## CASC4, cancer susceptibility 4 in Homo sapiens [GENCDS_ENST00000299957.10]

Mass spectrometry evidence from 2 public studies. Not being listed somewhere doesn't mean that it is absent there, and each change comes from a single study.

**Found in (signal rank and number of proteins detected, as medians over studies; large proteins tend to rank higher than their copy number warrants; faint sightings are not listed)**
  NALM-6 cells: rank 4700 of 8100 (1 study)
  K562 cells: rank 5000 of 8100 (1 study)

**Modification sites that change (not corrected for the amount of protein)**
  S109 phosphorylation (H0YM51): human RPE-1 retinal pigment epithelial cells | DYRK1A(WT)-SFB overexpression vs parental | 1.3× higher (n=4)